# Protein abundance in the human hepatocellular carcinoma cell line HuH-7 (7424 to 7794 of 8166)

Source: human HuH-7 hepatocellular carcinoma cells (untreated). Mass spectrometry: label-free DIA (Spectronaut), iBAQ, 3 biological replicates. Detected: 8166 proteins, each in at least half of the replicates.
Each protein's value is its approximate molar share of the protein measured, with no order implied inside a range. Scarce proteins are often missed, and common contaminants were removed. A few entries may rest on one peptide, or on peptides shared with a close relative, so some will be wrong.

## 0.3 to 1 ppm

- ABCC3
- ABI3BP
- ABLIM2
- ACOT11
- ANKRD54
- APH1B
- APLF
- ASXL1
- ATF3
- ATP1B4
- ATP7A
- ATXN1
- BCAR3
- BNIP3L
- CAMKMT
- CCDC127
- CCDC61
- CCNC
- CDR2L
- CENPI
- CEP350
- CFAP54
- CNST
- COL4A1
- COMP
- COP1
- CPAP
- CREB3L3
- CREB5
- CRIM1
- CRLF1
- CRYBG2
- CSNK1G1
- CTNND2
- CYP2C8
- DHRSX
- DIXDC1
- DNA2
- DNAI4
- DOCK11
- DPH3
- DYM
- E2F4
- ELF3
- EME1
- ESRRA
- EXPH5
- FAM171A2
- FANCG
- FASTK
- FBXW5
- FEZF2
- FIRRM
- FMNL3
- FNIP2
- FOXO3
- GARNL3
- GGNBP2
- H2BC12L
- HACE1
- HAL
- HGF
- HOMEZ
- ID3
- INO80
- ITGA9
- JADE2
- JMJD1C
- JPH2
- KAT2A
- KCTD7
- KDM2B
- KDM5B
- KIRREL1
- KMT5B
- LAMA4
- LDLRAP1
- LMTK2
- LPIN3
- LRP8
- MATN2
- MBTPS1
- MCUR1
- MED13
- MELTF
- MERTK
- MFSD6
- MFSD8
- MOB3A
- MPPE1
- MRNIP
- MSTN
- MTMR3
- NBEAL2
- NCAM1
- NCKAP5L
- NEIL3
- NEURL4
- NFATC3
- NR5A2
- NUDT18
- PAK6
- PAX6
- PCMTD2
- PEAK1
- PHAF1
- PKNOX1
- PMS2CL
- PNPLA8
- POC5
- POP5
- PPP1R13B
- PROC
- PRTG
- PSD3
- RAB30
- RGL2
- RGS12
- RNF13
- RNF168
- RNF187
- RNPC3
- RPL36A
- RRAGA
- RYR3
- SACS
- SC5D
- SERAC1
- SERPINA6
- SGO1
- SLC15A4
- SLC23A2
- SLC25A46
- SLC26A2
- SLC2A4
- SLC31A1
- SLC35C1
- SLC35C2
- SLC44A2
- SLC9A7
- SLCO2B1
- SMPD2
- SPART
- SPMAP2L
- SRF
- SRSF8
- SSH1
- ST3GAL2
- STARD13
- STX2
- SULT1E1
- TASP1
- TCTN3
- TENT5A
- THEMIS2
- TM4SF1
- TMC6
- TMCC1
- TMEM102
- TMEM184A
- TMOD1
- TNFAIP3
- TNIP2
- TNRC6C
- TOPAZ1
- TRAPPC10
- TROAP
- TTC14
- TTC39C
- UBTD2
- UGT2A2
- USP37
- VEZF1
- VPS8
- VWA1
- WNK4
- ZBTB1
- ZBTB7A
- ZFP64
- ZNF169
- ZNF669
- ZNF770
- ZNF791

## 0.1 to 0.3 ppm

- AADAT
- ABR
- ADCK5
- ADPRH
- AHI1
- ANKIB1
- ANKRD10
- ANKRD42
- ANKS3
- ARHGAP10
- ARID5B
- ASNSD1
- ASPM
- ATCAY
- BBX
- CAB39L
- CABLES1
- CAV2
- CCDC92
- CD109
- CD163L1
- CD99L2
- CDK10
- CDK11A
- CDK19
- CEP135
- CEP20
- CLCN6
- CNNM2
- COL26A1
- COLGALT2
- CPE
- CYP4F8
- DACT2
- DDX11
- DENND11
- DES
- DGKQ
- DGLUCY
- DNAAF2
- DOP1B
- DPP6
- DSE
- ERCC6
- ERCC8
- EVI5L
- FAM219B
- FANCA
- FASTKD1
- FBXL15
- FBXO17
- FGD6
- FMOD
- FPGT
- GPATCH2
- GPR39
- GPRIN1
- GPRIN3
- GRAMD2B
- GREB1
- GUCA1C
- GUCY2C
- HLA-G
- HLA-H
- HSPBAP1
- HVCN1
- ICE2
- IDUA
- IFT56
- ITPRIPL2
- KIF27
- KLHDC3
- KLHL5
- L3MBTL3
- LAMA1
- LARP6
- LEG1
- LIMK1
- MAPDA
- MAST2
- MDM2
- MED7
- METTL6
- MFSD9
- MIIP
- MINDY2
- MLX
- MNT
- MROH1
- MT1F
- MTRF1
- MYT1L
- NACC2
- NECTIN1
- NEK10
- NOMO1
- NPHP4
- NRDE2
- NSUN7
- NTAN1
- NUFIP1
- OSBPL6
- PABIR2
- PCDHA2
- PCNT
- PFKFB4
- PKHD1
- PLCD3
- PLEKHA7
- PLEKHG1
- PNMA1
- PON1
- PPFIA3
- PPM1M
- PPP1R3D
- PREX2
- PRUNE2
- PRXL2B
- PTK2B
- PTPN13
- RAB3A
- RFX5
- RGL1
- RIC1
- RLF
- RPS6KC1
- RPUSD4
- RRAD
- S100PBP
- SALL1
- SATB2
- SCAP
- SERPINB11
- SFR1
- SGPP1
- SLC25A17
- SLC25A35
- SLC36A1
- SLC38A9
- SLC6A9
- SLC7A11
- SLFN14
- SLIT2
- SLITRK3
- SNX16
- SNX21
- SORCS1
- SPG11
- SPHKAP
- SPOPL
- SYDE1
- SYT7
- TAGAP
- TBC1D8
- TEAD4
- TEPSIN
- TFDP3
- TINF2
- TMEM131L
- TMEM134
- TMEM86B
- TNK1
- TOR3A
- TRAF3
- TRIM2
- TUBB8
- TXNDC16
- TXNIP
- UBN1
- UBXN2B
- WASH6P
- WASHC2C
- WDR19
- WDR20
- WDR47
- XIRP1
- ZC3H12A
- ZER1
- ZKSCAN8
- ZNF131
- ZNF277
- ZNF316
- ZNF433
- ZNF48
- ZNF639
- ZNF710
- ZNF883
- ZNF891